**GLTP – Glycolipid transfer protein, Rattus norvegicus**

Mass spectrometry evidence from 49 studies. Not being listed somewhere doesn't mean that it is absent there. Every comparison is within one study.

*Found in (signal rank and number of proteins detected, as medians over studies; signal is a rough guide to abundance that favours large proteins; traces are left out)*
spinal cord | #260 of 5500 (4 studies, 150 to 650)
oligodendrocyte precursor cells | #230 of 3400 (1 study)
trigeminal ganglion | #300 of 4800 (1 study)
spinal dorsal horn | #240 of 1700 (1 study)
cerebellar white matter | #690 of 4900 (1 study)
cerebral cortex | #730 of 3900 (1 study)
lateral septum | #850 of 3800 (1 study)
brain | #810 of 3100 (8 studies, middle half 540 to 1200)
nucleus accumbens | #1200 of 5900 (2 studies, 800 to 1700)
cochlea | #810 of 2000 (1 study)
neocortex | #1100 of 3300 (1 study)
hippocampus | #1500 of 4400 (9 studies, middle half 1200 to 1800)
medial prefrontal cortex | #1700 of 4500 (1 study)
thymus | #1600 of 3800 (1 study)
neurointermediate lobe of pituitary | #2300 of 7400 (2 studies, 2000 to 2700)
INS-1 832/13 cells | #1600 of 3200 (1 study)
frontal cortex | #2400 of 5800 (2 studies, 1900 to 2900)
cerebellum molecular layer | #2300 of 5100 (1 study)
heart primordium | #2800 of 7200 (1 study)
INS-1E cells | #3400 of 10000 (1 study)
PC12 cells | #2200 of 3900 (1 study)
liver | #2500 of 4800 (2 studies, 430 to 4600)
NR8383 cells | #3100 of 6000 (1 study)
RCS cells | #2300 of 3400 (1 study)
primitive heart tube | #3700 of 7100 (1 study)
INS-1 cells | #3000 of 4600 (1 study)
right atrium | #3600 of 5700 (1 study)
bone marrow mesenchymal stromal cells | #4000 of 7300 (1 study)
kidney | #4400 of 7600 (2 studies, 3900 to 4800)
left atrium | #3900 of 5600 (1 study)
heart | #4300 of 6700 (1 study)
cultured neuronal cells | #4200 of 6300 (1 study)

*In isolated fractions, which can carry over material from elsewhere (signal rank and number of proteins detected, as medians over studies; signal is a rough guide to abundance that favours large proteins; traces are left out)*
INS-1E cells, cytoplasm | #1400 of 6800 (1 study)
frontal cortex, synaptosomes | #1900 of 6700 (1 study)

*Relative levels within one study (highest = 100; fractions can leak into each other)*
brain 100, lung 18, spleen 10, testis 6, down to kidney 5
fractions of INS-1E cells: cytoplasm 100, whole 32

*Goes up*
rat PC12 cells (total cell lysate) | ATG5 knockout vs wild type | 1.6× (n=3)

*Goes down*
colonic epithelial cells isolated from male Wistar Munich rats | bile acid diet (1% w/w, 10 days) vs control diet | 1.3× (n=5)
hippocampus of 8.5-month-old male rats | NHE6 knockout vs wild type | 1.6× (n=7)

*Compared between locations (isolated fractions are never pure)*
Rattus norvegicus | brain vs liver | quantified only in brain (n=3)
Rattus norvegicus INS-1E cells | cytoplasm vs total lysate | 2.4× higher (n=3)
Rattus norvegicus | liver vs brain | quantified only in brain (n=8, technical repeats)